**Proteins in exosomes from human ReN neural progenitor cell cultures (rows 1–338 of 2706)**

Exosomes, small extracellular vesicles released by cells, were isolated from six-week-old cultures of parental ReN cells, an immortalized human neural progenitor line. These parental cells serve as controls for ReN cells engineered to carry familial Alzheimer's disease mutations in APP and PSEN1, which model amyloid-β pathology. Exosomes are thought to carry proteins between cells and may help spread pathological proteins in Alzheimer's disease.

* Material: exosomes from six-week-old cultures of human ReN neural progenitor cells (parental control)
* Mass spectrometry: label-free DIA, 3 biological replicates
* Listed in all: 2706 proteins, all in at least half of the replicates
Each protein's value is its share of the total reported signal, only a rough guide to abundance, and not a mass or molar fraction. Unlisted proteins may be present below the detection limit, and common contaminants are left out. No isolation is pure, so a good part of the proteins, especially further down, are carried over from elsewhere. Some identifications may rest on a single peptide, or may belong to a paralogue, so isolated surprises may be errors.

Histone H4 (H4C1): 11%, known location: nucleus and chromosome; Histone H2AX (H2AX): 5.1%, known location: nucleus and chromosome; Histone H3-7 (H3-7): 4.4%, known location: nucleus and chromosome; Histone H2B type 1-K (H2BC12/H2BC12L/H2BC5/…): 2.6%, known location: nucleus and chromosome; Heat shock protein HSP 90-alpha (HSP90AA1/HSP90AB1): 2.3%, known location: nucleus and cytoplasm; Neurocan core protein (NCAN/BCAN): 1.4%, known location: secreted; Tubulin alpha-1C chain (TUBA1C): 1.3%, known location: cytoplasm and cytoskeleton; SPARC (SPARC): 1.3%, known location: secreted and extracellular space; Tubulin beta-4A chain (TUBB4A/TUBB/TUBB4B/…): 1.2%, known location: cytoplasm and cytoskeleton; Nucleophosmin (NPM1): 1.1%, known location: nucleus and nucleolus; Brevican core protein (BCAN): 1.1%, known location: secreted and extracellular space; Clusterin (CLU): 1%, known location: secreted and cytoplasm; Heat shock protein HSP 90-beta (HSP90AB1/HSP90AB3P): 0.96%, known location: cytoplasm and melanosome; Histone H3.1 (H3C1/H3-3A/H3-4/…): 0.71%, known location: nucleus and chromosome; Tubulin beta chain (TUBB/TUBB4B/TUBB3/…): 0.65%, known location: cytoplasm and cytoskeleton; Tubulin beta-2A chain (TUBB2A/TUBB2B): 0.62%, known location: cytoplasm and cytoskeleton; Nucleolin (NCL): 0.61%, known location: nucleus and nucleolus; Glyceraldehyde-3-phosphate dehydrogenase (GAPDH): 0.52%, known location: cytoplasm and cytosol; Actin, cytoplasmic 1 (ACTB/ACTG1): 0.51%, known location: cytoplasm and cytoskeleton; Tubulin beta-2B chain (TUBB2B): 0.43%, known location: cytoplasm and cytoskeleton; Transitional endoplasmic reticulum ATPase (VCP): 0.39%, known location: cytoplasm and cytosol; Acidic leucine-rich nuclear phosphoprotein 32 family member A (ANP32A): 0.39%, known location: nucleus and cytoplasm; Galectin-3-binding protein (LGALS3BP): 0.37%, known location: secreted and extracellular space; Protein SET (SET): 0.34%, known location: cytoplasm and cytosol; SPARC-like protein 1 (SPARCL1): 0.33%, known location: secreted and extracellular space; Dickkopf-related protein 3 (DKK3): 0.32%, known location: secreted; Elongation factor 1-alpha 2 (EEF1A2): 0.32%, known location: endoplasmic reticulum; High mobility group protein B1 (HMGB1): 0.3%, known location: nucleus and chromosome; Polyubiquitin-B (UBB/UBC/RPS27A): 0.3%, known location: cytoplasm and nucleus; Receptor-type tyrosine-protein phosphatase zeta (PTPRZ1): 0.27%, known location: cell membrane and secreted.
Calreticulin (CALR): 0.25%, known location: endoplasmic reticulum and cytoplasm; Tubulin alpha chain-like 3 (TUBAL3/TUBA1C): 0.25%, known location: cytoplasm and cytoskeleton; Histone H2A type 1-B/E (H2AC4/H2AC20/H2AC18/…): 0.24%, known location: nucleus and chromosome; Dihydropyrimidinase-related protein 3 (DPYSL3): 0.23%, known location: cytoplasm and cell projection; 14-3-3 protein epsilon (YWHAE): 0.22%, known location: nucleus and cytoplasm; Heterogeneous nuclear ribonucleoproteins C1/C2 (HNRNPC): 0.2%, known location: nucleus; Synaptic vesicle membrane protein VAT-1 homolog (VAT1): 0.18%, known location: cytoplasm and mitochondrion; Amyloid-beta precursor protein (APP): 0.17%, known location: cell membrane and membrane; Core histone macro-H2A.1 (MACROH2A1): 0.17%, known location: nucleus and chromosome; Creatine kinase B-type (CKB): 0.16%, known location: cytoplasm and cytosol; Large ribosomal subunit protein uL10 (RPLP0): 0.16%, known location: nucleus and cytoplasm; Heat shock cognate 71 kDa protein (HSPA8): 0.15%, known location: cytoplasm and melanosome; 14-3-3 protein gamma (YWHAG): 0.15%, known location: cytoplasm and cytosol; Elongation factor 1-delta (EEF1D): 0.15%, known location: nucleus; 14-3-3 protein theta (YWHAQ/YWHAB/SFN/…): 0.15%, known location: cytoplasm; ENSEMBL:ENSBTAP00000018574 (Bos taurus) 55 kDa protein (Y-FGCZCont00470): 0.14%; Catalase (CAT): 0.14%, known location: peroxisome; Annexin A6 (ANXA6): 0.14%, known location: cytoplasm and melanosome; Nucleosome assembly protein 1-like 1 (NAP1L1/NAP1L4): 0.12%, known location: nucleus and melanosome; Endoplasmic reticulum chaperone BiP (HSPA5/HSPA8): 0.12%, known location: endoplasmic reticulum and melanosome; Nestin (NES): 0.11%; Pyruvate kinase PKM (PKM/PKLR): 0.11%, known location: cytoplasm and nucleus; Calsyntenin-1 (CLSTN1): 0.11%, known location: postsynaptic cell membrane and endoplasmic reticulum; H/ACA ribonucleoprotein complex subunit DKC1 (DKC1): 0.11%, known location: nucleus and nucleolus; Y-FGCZCont00304: 0.11%; Histone H2A.Z (H2AZ1/H2AZ2): 0.11%, known location: nucleus and chromosome; Putative heat shock protein HSP 90-beta 2 (HSP90AB2P): 0.11%, known location: cytoplasm; zz_FGCZCont0260_FGCZCont0260_FGCZCont0260 iRT protein with AAAA spacer (Y-FGCZCont00261): 0.1%; Apolipoprotein E (APOE): 0.099%, known location: secreted and extracellular space; Putative elongation factor 1-alpha-like 3 (EEF1A1P5): 0.098%, known location: cytoplasm.
Large ribosomal subunit protein eL22 (RPL22): 0.098%, known location: cytoplasm; Histone H2B type 3-B (H2BC26): 0.096%, known location: nucleus and chromosome; Osteopontin (SPP1): 0.095%, known location: secreted; Pentraxin-related protein PTX3 (PTX3): 0.094%, known location: secreted; Beta-actin-like protein 2 (ACTBL2): 0.093%, known location: cytoplasm and cytoskeleton; Agrin (AGRN): 0.087%, known location: secreted and extracellular space; Tubulin beta-3 chain (TUBB3): 0.085%, known location: cytoplasm and cytoskeleton; Nucleosome assembly protein 1-like 4 (NAP1L4): 0.083%, known location: nucleus and cytoplasm; GTP-binding nuclear protein Ran (RAN): 0.083%, known location: nucleus and cytoplasm; Fatty acid synthase (FASN): 0.082%, known location: cytoplasm and melanosome; Large ribosomal subunit protein uL1 (RPL10A): 0.08%, known location: cytoplasm; Importin subunit beta-1 (KPNB1): 0.08%, known location: cytoplasm and nucleus; Guanine nucleotide-binding protein G(I)/G(S)/G(T) subunit beta-1 (GNB1/GNB2/GNB4): 0.078%; Vimentin (VIM): 0.077%, known location: cytoplasm and cytoskeleton; 14-3-3 protein zeta/delta (YWHAZ): 0.077%, known location: cytoplasm and melanosome; Alpha-enolase (ENO1): 0.077%, known location: cytoplasm and cell membrane; Dihydropyrimidinase-related protein 1 (CRMP1/DPYSL2): 0.077%, known location: cytoplasm and cytoskeleton; zz_FGCZCont0056_O77727_K1C15_SHEEP blastpHomologue_0.0 (Y-FGCZCont00057): 0.076%; CD44 antigen (CD44): 0.073%, known location: cell membrane and cell projection; Small ribosomal subunit protein uS3 (RPS3): 0.073%, known location: cytoplasm and nucleus; Dihydropyrimidinase-related protein 2 (DPYSL2): 0.07%, known location: cytoplasm and cytosol; Syntenin-1 (SDCBP): 0.068%, known location: cell junction and focal adhesion; Tubulin beta-4B chain (TUBB4B): 0.067%, known location: cytoplasm and cytoskeleton; Glial fibrillary acidic protein (GFAP): 0.066%, known location: cytoplasm; Basigin (BSG): 0.064%, known location: melanosome and cell membrane; Annexin A5 (ANXA5): 0.064%; Tenascin (TNC): 0.063%, known location: secreted and extracellular space; Histone H2A type 2-C (H2AC20/H2AC18): 0.062%, known location: nucleus and chromosome; Amino acid transporter heavy chain SLC3A2 (SLC3A2): 0.062%, known location: apical cell membrane and cell membrane; Single-stranded DNA-binding protein, mitochondrial (SSBP1): 0.062%, known location: mitochondrion.
Endoplasmin (HSP90B1): 0.061%, known location: endoplasmic reticulum and sarcoplasmic reticulum lumen; Lactadherin (MFGE8): 0.061%, known location: membrane and secreted; Adenosylhomocysteinase (AHCY): 0.061%, known location: cytoplasm and melanosome; Acidic leucine-rich nuclear phosphoprotein 32 family member B (ANP32B): 0.06%, known location: nucleus and cytoplasm; Parathymosin (PTMS): 0.06%; Secretogranin-2 (SCG2): 0.06%, known location: secreted; Sodium/potassium-transporting ATPase subunit alpha-1 (ATP1A1/ATP1A2): 0.058%, known location: cell membrane and basolateral cell membrane; Importin-7 (IPO7): 0.058%, known location: cytoplasm and nucleus; Guanine nucleotide-binding protein G(i) subunit alpha-2 (GNAI2/GNAI3/GNAO1/…): 0.058%, known location: cytoplasm and cytoskeleton; Elongation factor 1-gamma (EEF1G): 0.057%; Elongation factor 2 (EEF2): 0.057%, known location: cytoplasm and nucleus; Histone-binding protein RBBP4 (RBBP4/RBBP7): 0.056%, known location: nucleus and chromosome; Q3KUS7 TREMBL:Q3KUS7 (Bos taurus) Complement factor B (Y-FGCZCont00366): 0.055%; RNA-binding protein RO60 (RO60): 0.054%, known location: cytoplasm; Adipocyte plasma membrane-associated protein (APMAP): 0.053%, known location: membrane; Protein disulfide-isomerase A4 (PDIA4): 0.052%, known location: endoplasmic reticulum and melanosome; Phospholipid transfer protein (PLTP): 0.051%, known location: secreted and nucleus; L-lactate dehydrogenase B chain (LDHB): 0.05%, known location: cytoplasm and mitochondrion; Golgi membrane protein 1 (GOLM1): 0.05%, known location: Golgi; Microtubule-associated protein 1B (MAP1B): 0.049%, known location: cytoplasm and cytoskeleton; Protein phosphatase 1G (PPM1G): 0.049%, known location: cytoplasm and membrane; Histone H1.5 (H1-5): 0.049%, known location: nucleus and chromosome; DNA polymerase delta catalytic subunit (POLD1): 0.049%, known location: nucleus; Histone H1.4 (H1-4/H1-3/H1-2): 0.048%, known location: nucleus and chromosome; Small ribosomal subunit protein uS4 (RPS9): 0.048%, known location: cytoplasm and nucleus; Q3SZR3 SWISS-PROT:Q3SZR3 (Bos taurus) Alpha-1-acid glycoprotein precursor (Y-FGCZCont00307): 0.047%; CD63 antigen (CD63): 0.046%, known location: cell membrane and lysosome; Tubulin alpha-3E chain (TUBA3E): 0.046%, known location: cytoplasm and cytoskeleton; 14-3-3 protein beta/alpha (YWHAB/YWHAG): 0.045%, known location: cytoplasm and melanosome; Neuronal pentraxin-2 (NPTX2): 0.045%, known location: secreted.
CD81 antigen (CD81): 0.044%, known location: cell membrane and basolateral cell membrane; Protein disulfide-isomerase (P4HB): 0.044%, known location: endoplasmic reticulum and melanosome; Calnexin (CANX): 0.044%, known location: endoplasmic reticulum and mitochondrion; Ras-related protein Rab-15 (RAB15): 0.044%, known location: cell membrane; Glucosidase 2 subunit beta (PRKCSH): 0.044%, known location: endoplasmic reticulum; Methylosome subunit pICln (CLNS1A): 0.043%, known location: cytoplasm and cytosol; Small ribosomal subunit protein RACK1 (RACK1): 0.042%, known location: cell membrane and cytoplasm; T-complex protein 1 subunit theta (CCT8): 0.042%, known location: cytoplasm and cytoskeleton; Hepatoma-derived growth factor (HDGF): 0.042%, known location: nucleus and cytoplasm; Aldehyde dehydrogenase, mitochondrial (ALDH2): 0.042%, known location: mitochondrion; Small ribosomal subunit protein uS9 (RPS16): 0.041%, known location: cytoplasm and nucleus; Caprin-1 (CAPRIN1): 0.041%, known location: cytoplasm and cytoplasmic ribonucleoprotein granule; Eukaryotic translation initiation factor 3 subunit A (EIF3A): 0.04%, known location: cytoplasm; Large ribosomal subunit protein eL27 (RPL27): 0.04%, known location: cytoplasm and cytosol; Nucleoside diphosphate kinase A (NME1/NME2): 0.04%, known location: cytoplasm and nucleus; P41361 SWISS-PROT:P41361 (Bos taurus) Antithrombin-III precursor (Y-FGCZCont00298): 0.04%; Eukaryotic translation initiation factor 3 subunit B (EIF3B): 0.039%, known location: cytoplasm and stress granule; Trinucleotide repeat-containing gene 18 protein (TNRC18): 0.038%; Eukaryotic translation initiation factor 3 subunit C (EIF3C): 0.038%, known location: cytoplasm; Laminin subunit beta-1 (LAMB1): 0.038%, known location: secreted and extracellular space; Small ribosomal subunit protein uS13 (RPS18): 0.038%, known location: cytoplasm; P02672 SWISS-PROT:P02672 (Bos taurus) Fibrinogen alpha chain precursor (Y-FGCZCont00309): 0.038%; Heterogeneous nuclear ribonucleoprotein U (HNRNPU): 0.036%, known location: nucleus and chromosome; Fatty acid-binding protein, brain (FABP7): 0.036%, known location: cytoplasm; Myosin-9 (MYH9): 0.036%, known location: cytoplasm and cytoskeleton; Splicing factor 3B subunit 3 (SF3B3): 0.036%, known location: nucleus; 60 kDa heat shock protein, mitochondrial (HSPD1): 0.035%, known location: mitochondrion; Small ribosomal subunit protein uS8 (RPS15A): 0.035%, known location: cytoplasm and nucleus; T-complex protein 1 subunit gamma (CCT3): 0.035%, known location: cytoplasm; Protein disulfide-isomerase A3 (PDIA3): 0.035%, known location: endoplasmic reticulum and melanosome.
Profilin-2 (PFN2): 0.035%, known location: cytoplasm and cytoskeleton; T-complex protein 1 subunit epsilon (CCT5): 0.035%, known location: cytoplasm and cytoskeleton; Core histone macro-H2A.2 (MACROH2A2): 0.034%, known location: nucleus and chromosome; 26S proteasome non-ATPase regulatory subunit 2 (PSMD2): 0.034%; RuvB-like 2 (RUVBL2): 0.034%, known location: nucleus and nucleoplasm; Protein tweety homolog 1 (TTYH1): 0.033%, known location: cell membrane; Nuclear ubiquitous casein and cyclin-dependent kinase substrate 1 (NUCKS1): 0.033%, known location: nucleus and chromosome; SEC23-interacting protein (SEC23IP): 0.033%, known location: cytoplasmic vesicle and copii-coated vesicle membrane; Small ribosomal subunit protein eS1 (RPS3A): 0.032%, known location: cytoplasm and nucleus; Ezrin (EZR/MSN/RDX): 0.032%, known location: apical cell membrane and cell projection; Myristoylated alanine-rich C-kinase substrate (MARCKS): 0.032%, known location: cell membrane and cytoplasm; FACT complex subunit SSRP1 (SSRP1): 0.031%, known location: nucleus and nucleolus; Desmoplakin (DSP): 0.031%, known location: cell junction and desmosome; Reticulon-3 (RTN3): 0.031%, known location: endoplasmic reticulum and Golgi; Eukaryotic translation initiation factor 3 subunit D (EIF3D): 0.031%, known location: cytoplasm; Integrin beta-1 (ITGB1): 0.031%, known location: cell membrane and cell projection; Monocarboxylate transporter 1 (SLC16A1): 0.031%, known location: cell membrane and basolateral cell membrane; Nucleoplasmin-3 (NPM3): 0.031%, known location: nucleus and nucleolus; Peroxisome proliferator-activated receptor delta (PPARD): 0.031%, known location: nucleus; Annexin A2 (ANXA2): 0.031%, known location: secreted and extracellular space; T-complex protein 1 subunit alpha (TCP1): 0.031%, known location: cytoplasm and cytosol; Ras-related protein Rap-1A (RAP1A): 0.03%, known location: cell membrane and cytoplasm; Elongation factor 1-beta (EEF1B2): 0.03%; Large ribosomal subunit protein eL30 (RPL30): 0.03%, known location: cytoplasm; Small ribosomal subunit protein eS25 (RPS25): 0.03%, known location: cytoplasm; Solute carrier family 25 member 3 (SLC25A3): 0.03%, known location: mitochondrion; Eukaryotic initiation factor 4A-I (EIF4A1/EIF4A2): 0.03%, known location: cytoplasm and perinuclear region; Laminin subunit gamma-1 (LAMC1): 0.03%, known location: secreted and extracellular space; Eukaryotic translation initiation factor 3 subunit H (EIF3H): 0.03%, known location: cytoplasm; ATP synthase F(1) complex subunit beta, mitochondrial (ATP5F1B): 0.03%, known location: mitochondrion.
Peptidyl-prolyl cis-trans isomerase B (PPIB): 0.029%, known location: virion and endoplasmic reticulum; 26S proteasome regulatory subunit 4 (PSMC1): 0.029%, known location: cytoplasm and nucleus; Prostaglandin F2 receptor negative regulator (PTGFRN): 0.029%, known location: endoplasmic reticulum and Golgi; 116 kDa U5 small nuclear ribonucleoprotein component (EFTUD2): 0.029%, known location: nucleus; Glycogen phosphorylase, liver form (PYGL/PYGB): 0.029%, known location: cytoplasm and cytosol; Small ribosomal subunit protein mS38 (AURKAIP1): 0.029%, known location: mitochondrion and nucleus; Excitatory amino acid transporter 1 (SLC1A3): 0.029%, known location: cell membrane; Dynactin subunit 1 (DCTN1): 0.029%, known location: cytoplasm and cytoskeleton; Ras-related protein Rab-13 (RAB13/RAB15/RAB8A/…): 0.028%, known location: cell membrane and cytoplasmic vesicle membrane; Ubiquitin-like modifier-activating enzyme 1 (UBA1): 0.028%, known location: cytoplasm and mitochondrion; Small ribosomal subunit protein uS5 (RPS2): 0.028%, known location: cytoplasm and nucleus; Large ribosomal subunit protein eL29 (RPL29): 0.028%, known location: cytoplasm; Secernin-1 (SCRN1): 0.028%, known location: cytoplasm; Aldehyde dehydrogenase 1A1 (ALDH1A1): 0.028%, known location: cytoplasm and cytosol; Large ribosomal subunit protein eL18 (RPL18): 0.028%, known location: cytoplasm and cytosol; Proteasome subunit alpha type-7 (PSMA7): 0.028%, known location: cytoplasm and nucleus; Ran GTPase-activating protein 1 (RANGAP1): 0.028%, known location: cytoplasm and nucleus; Small ribosomal subunit protein uS11 (RPS14): 0.028%, known location: cytoplasm and nucleus; ENSEMBL:ENSBTAP00000031900 (Bos taurus) 121 kDa protein (Y-FGCZCont00468): 0.028%; Neuronal membrane glycoprotein M6-b (GPM6B): 0.028%, known location: cell membrane; Neuronal membrane glycoprotein M6-a (GPM6A): 0.027%, known location: cell membrane and cell projection; General vesicular transport factor p115 (USO1): 0.027%, known location: cytoplasm and cytosol; Casein kinase II subunit alpha (CSNK2A1): 0.027%, known location: nucleus; Large ribosomal subunit protein uL5 (RPL11): 0.027%, known location: nucleus and nucleolus; Large ribosomal subunit protein P2 (RPLP2): 0.026%; Transketolase (TKT): 0.026%; Adipocyte enhancer-binding protein 1 (AEBP1): 0.026%, known location: secreted and cytoplasm; Serine protease HTRA1 (HTRA1): 0.026%, known location: cell membrane and secreted; Small ribosomal subunit protein eS8 (RPS8): 0.026%, known location: cytoplasm and membrane; Cytoplasmic dynein 1 heavy chain 1 (DYNC1H1): 0.025%, known location: cytoplasm and cytoskeleton.
Reticulon-4 (RTN4): 0.025%, known location: endoplasmic reticulum and cell membrane; RuvB-like 1 (RUVBL1): 0.025%, known location: nucleus and nucleoplasm; Protein arginine N-methyltransferase 1 (PRMT1): 0.025%, known location: nucleus and nucleoplasm; Tubulin beta-6 chain (TUBB6): 0.025%, known location: cytoplasm and cytoskeleton; Small ribosomal subunit protein eS6 (RPS6): 0.025%, known location: cytoplasm and nucleus; Ras GTPase-activating protein-binding protein 2 (G3BP2): 0.024%, known location: cytoplasm and stress granule; Nuclear autoantigenic sperm protein (NASP): 0.024%, known location: cytoplasm and nucleus; Neural cell adhesion molecule 1 (NCAM1): 0.024%, known location: cell membrane and secreted; T-complex protein 1 subunit beta (CCT2): 0.024%, known location: cytoplasm; Small ribosomal subunit protein eS27 (RPS27/RPS27L): 0.024%, known location: cytoplasm and nucleus; Immunoglobulin superfamily member 8 (IGSF8): 0.024%, known location: cell membrane; Prosaposin (PSAP): 0.024%, known location: lysosome and secreted; Protein disulfide-isomerase A6 (PDIA6): 0.024%, known location: endoplasmic reticulum and cell membrane; High mobility group protein B2 (HMGB2): 0.023%, known location: nucleus and chromosome; Eukaryotic translation initiation factor 3 subunit L (EIF3L): 0.023%, known location: cytoplasm; Rab GDP dissociation inhibitor alpha (GDI1/GDI2): 0.023%, known location: cytoplasm and Golgi; X-ray repair cross-complementing protein 6 (XRCC6): 0.023%, known location: nucleus and chromosome; Transforming protein RhoA (RHOA): 0.023%, known location: cell membrane and cytoplasm; Dihydropyrimidinase (DPYS/CRMP1/DPYSL3): 0.023%; X-ray repair cross-complementing protein 5 (XRCC5): 0.023%, known location: nucleus and nucleolus; P34955 SWISS-PROT:P34955 (Bos taurus) Alpha-1-antiproteinase precursor (Y-FGCZCont00319): 0.023%; Proteasome subunit beta type-1 (PSMB1): 0.023%, known location: cytoplasm and nucleus; Annexin A1 (ANXA1): 0.023%, known location: nucleus and cytoplasm; Large neutral amino acids transporter small subunit 1 (SLC7A5): 0.023%, known location: apical cell membrane and cell membrane; 14-3-3 protein eta (YWHAH): 0.023%; T-complex protein 1 subunit delta (CCT4): 0.023%, known location: cytoplasm and melanosome; 26S proteasome non-ATPase regulatory subunit 12 (PSMD12): 0.023%; 26S proteasome non-ATPase regulatory subunit 3 (PSMD3): 0.022%; Small ribosomal subunit protein eS26 (RPS26): 0.022%, known location: cytoplasm and cytosol; Alpha-actinin-1 (ACTN1): 0.022%, known location: cytoplasm and cytoskeleton.
FACT complex subunit SPT16 (SUPT16H): 0.022%, known location: nucleus and chromosome; 6-phosphogluconate dehydrogenase, decarboxylating (PGD): 0.022%, known location: cytoplasm; Proteasome subunit alpha type-4 (PSMA4): 0.022%, known location: cytoplasm and nucleus; Nardilysin (NRDC): 0.021%, known location: mitochondrion and cell projection; Neutral alpha-glucosidase AB (GANAB): 0.021%, known location: endoplasmic reticulum and Golgi; Non-POU domain-containing octamer-binding protein (NONO): 0.021%, known location: nucleus and nucleolus; Large ribosomal subunit protein eL14 (RPL14): 0.021%, known location: cytoplasm; P00978 SWISS-PROT:P00978 (Bos taurus) AMBP protein precursor (Y-FGCZCont00323): 0.021%; Insulin, isoform 2 (INS-IGF2/INS): 0.021%; zz_FGCZCont0255_P12763_FETUA_BOVIN blastpHomologue_0.0 (Y-FGCZCont00256): 0.021%; Acidic leucine-rich nuclear phosphoprotein 32 family member E (ANP32E): 0.021%, known location: cytoplasm and nucleus; Protein PBDC1 (PBDC1): 0.021%; Complement component 1 Q subcomponent-binding protein, mitochondrial (C1QBP): 0.021%, known location: mitochondrion and nucleus; 26S proteasome regulatory subunit 6B (PSMC4): 0.021%, known location: cytoplasm and nucleus; 26S proteasome non-ATPase regulatory subunit 6 (PSMD6): 0.02%; 26S proteasome regulatory subunit 7 (PSMC2): 0.02%, known location: cytoplasm; Clathrin heavy chain 1 (CLTC): 0.02%, known location: cytoplasmic vesicle membrane and membrane; Transcription intermediary factor 1-beta (TRIM28): 0.02%, known location: nucleus; Proteasome subunit alpha type-6 (PSMA6): 0.02%, known location: cytoplasm and nucleus; Filamin-A (FLNA): 0.02%, known location: cytoplasm and cell cortex; Proteasome subunit beta type-6 (PSMB6): 0.02%, known location: cytoplasm and nucleus; Aspartate--tRNA ligase, cytoplasmic (DARS1): 0.02%, known location: cytoplasm and cytosol; Eukaryotic translation initiation factor 3 subunit E (EIF3E): 0.02%, known location: cytoplasm and nucleus; Peroxiredoxin-2 (PRDX2): 0.02%, known location: cytoplasm; Small ribosomal subunit protein uS15 (RPS13): 0.02%, known location: cytoplasm and nucleus; Mitochondrial 10-formyltetrahydrofolate dehydrogenase (ALDH1L2): 0.02%, known location: mitochondrion; T-complex protein 1 subunit eta (CCT7): 0.02%, known location: cytoplasm; T-complex protein 1 subunit zeta (CCT6A): 0.019%, known location: cytoplasm; Proliferation-associated protein 2G4 (PA2G4): 0.019%, known location: cytoplasm and nucleus; Microtubule-associated protein RP/EB family member 1 (MAPRE1): 0.019%, known location: cytoplasm and cytoskeleton.
Small ribosomal subunit protein uS17 (RPS11): 0.019%, known location: cytoplasm and nucleus; PC4 and SFRS1-interacting protein (PSIP1/HDGF/HDGFL2): 0.019%, known location: nucleus; Guanine nucleotide-binding protein G(o) subunit alpha (GNAO1): 0.019%, known location: cell membrane and membrane; Protocadherin Fat 3 (FAT3): 0.019%, known location: membrane; Lysosome-associated membrane glycoprotein 1 (LAMP1): 0.019%, known location: lysosome and endosome membrane; Splicing factor 3B subunit 2 (SF3B2): 0.018%, known location: nucleus; ATP synthase F(1) complex subunit alpha, mitochondrial (ATP5F1A): 0.018%, known location: mitochondrion and cell membrane; Junctional adhesion molecule A (F11R): 0.018%, known location: cell junction and tight junction; Gelsolin (GSN): 0.018%, known location: cytoplasm and cytoskeleton; UDP-glucose 6-dehydrogenase (UGDH): 0.018%; Fascin (FSCN1): 0.018%, known location: cytoplasm and cytosol; Importin-5 (IPO5): 0.018%, known location: cytoplasm and nucleus; Sodium/potassium-transporting ATPase subunit beta-3 (ATP1B3): 0.017%, known location: apical cell membrane and basolateral cell membrane; Moesin (MSN): 0.017%, known location: cell membrane and cytoplasm; Epoxide hydrolase 1 (EPHX1): 0.017%, known location: microsome membrane and endoplasmic reticulum; Malate dehydrogenase, mitochondrial (MDH2): 0.017%, known location: mitochondrion; Fructose-bisphosphate aldolase A (ALDOA): 0.017%, known location: cytoplasm and myofibril; DNA topoisomerase 1 (TOP1): 0.017%, known location: nucleus and nucleolus; 4-aminobutyrate aminotransferase, mitochondrial (ABAT): 0.017%, known location: mitochondrion; Glycerophosphoinositol inositolphosphodiesterase GDPD2 (GDPD2): 0.017%, known location: cell membrane and cytoplasm; U1 small nuclear ribonucleoprotein 70 kDa (SNRNP70): 0.017%, known location: nucleus and nucleoplasm; Q9TTE1 SWISS-PROT:Q9TTE1 (Bos taurus) Endopin-1 precursor (Y-FGCZCont00326): 0.017%; ATPase GET3 (GET3): 0.017%, known location: cytoplasm and endoplasmic reticulum; ADP/ATP translocase 2 (SLC25A5/SLC25A4/SLC25A6): 0.017%, known location: mitochondrion and membrane; Septin-2 (SEPTIN2): 0.017%, known location: cytoplasm and cytoskeleton; Eukaryotic translation initiation factor 2 subunit 1 (EIF2S1): 0.017%, known location: cytoplasm and stress granule; P01045-1 SWISS-PROT:P01045-1 (Bos taurus) Isoform HMW of Kininogen-2 precursor (Y-FGCZCont00355): 0.017%; Endothelial lipase (LIPG): 0.017%, known location: secreted; L-lactate dehydrogenase A chain (LDHA/LDHB): 0.017%, known location: cytoplasm; Integrin alpha-7 (ITGA7): 0.017%, known location: membrane.
Amyloid beta precursor like protein 2 (APLP2): 0.017%, known location: cell membrane and nucleus; Proteasome subunit alpha type-1 (PSMA1): 0.017%, known location: cytoplasm and nucleus; Tripeptidyl-peptidase 2 (TPP2): 0.016%, known location: cytoplasm and nucleus; Casein kinase II subunit alpha' (CSNK2A2): 0.016%, known location: nucleus and cytoplasm; Glypican-1 (GPC1): 0.016%, known location: cell membrane and endosome; Condensin complex subunit 1 (NCAPD2): 0.016%, known location: nucleus and cytoplasm; Glutamate dehydrogenase 1, mitochondrial (GLUD1): 0.016%, known location: mitochondrion and endoplasmic reticulum; Large ribosomal subunit protein uL18 (RPL5): 0.016%, known location: cytoplasm and nucleus; Prothymosin alpha (PTMA): 0.016%, known location: nucleus; Small nuclear ribonucleoprotein Sm D2 (SNRPD2): 0.016%, known location: cytoplasm and cytosol; Phosphoglycerate kinase 1 (PGK1/PGK2): 0.016%, known location: cytoplasm and cytosol; Histone deacetylase 1 (HDAC1/HDAC2): 0.016%, known location: nucleus; Beta-centractin (ACTR1B/ACTR1A): 0.016%, known location: cytoplasm and cytoskeleton; 4-trimethylaminobutyraldehyde dehydrogenase (ALDH9A1): 0.016%, known location: cytoplasm and cytosol; 26S proteasome regulatory subunit 8 (PSMC5): 0.016%, known location: cytoplasm and nucleus; C-1-tetrahydrofolate synthase, cytoplasmic (MTHFD1): 0.016%, known location: cytoplasm; Putative heat shock protein HSP 90-beta 4 (HSP90AB4P): 0.016%, known location: cytoplasm; Pleiotrophin (PTN): 0.016%, known location: secreted; Cullin-associated NEDD8-dissociated protein 1 (CAND1): 0.015%, known location: cytoplasm and nucleus; Podocalyxin (PODXL): 0.015%, known location: apical cell membrane and cell projection; Small ribosomal subunit protein eS4, X isoform (RPS4X): 0.015%, known location: cytoplasm and nucleus; DNA damage-binding protein 1 (DDB1): 0.015%, known location: cytoplasm and nucleus; Small nuclear ribonucleoprotein Sm D1 (SNRPD1): 0.015%, known location: cytoplasm and cytosol; Peroxiredoxin-1 (PRDX1): 0.015%, known location: cytoplasm and melanosome; Sodium- and chloride-dependent GABA transporter 3 (SLC6A11): 0.015%, known location: cell membrane; Lysosome-associated membrane glycoprotein 2 (LAMP2): 0.015%, known location: lysosome and endosome membrane; Cell cycle and apoptosis regulator protein 2 (CCAR2): 0.015%, known location: nucleus and cytoplasm; Phenylalanine--tRNA ligase alpha subunit (FARSA): 0.015%, known location: cytoplasm; Proteasome subunit beta type-4 (PSMB4): 0.015%, known location: cytoplasm and nucleus; 26S proteasome non-ATPase regulatory subunit 7 (PSMD7): 0.015%.
Splicing factor, proline- and glutamine-rich (SFPQ/NONO): 0.015%, known location: nucleus and cytoplasm; Periodic tryptophan protein 1 homolog (PWP1): 0.015%, known location: nucleus and nucleolus; BRCA2 and CDKN1A-interacting protein (BCCIP): 0.015%, known location: nucleus and cytoplasm; Integrin alpha-V (ITGAV): 0.015%, known location: cell membrane and cell junction; Ras-related protein Rab-5A (RAB5A/RAB5C/RAB5B): 0.015%, known location: cell membrane and early endosome membrane; Enoyl-CoA hydratase, mitochondrial (ECHS1): 0.015%, known location: mitochondrion; Sodium/potassium-transporting ATPase subunit beta-1 (ATP1B1): 0.015%, known location: cell membrane and apical cell membrane; PRA1 family protein 3 (ARL6IP5): 0.015%, known location: endoplasmic reticulum and cell membrane.

Core histones dominate the top of the list, followed by chaperones (HSP90), tubulins and nucleolar proteins, a mix commonly co-isolated with extracellular vesicle preparations. Secreted neural matrix proteins such as neurocan, brevican, SPARC, SPARCL1 and clusterin rank highly, which fits glial-like neural progenitor cultures but also shows that vesicle isolates carry along secreted, non-vesicular proteins. The amyloid-β precursor protein APP is detected in these control exosomes.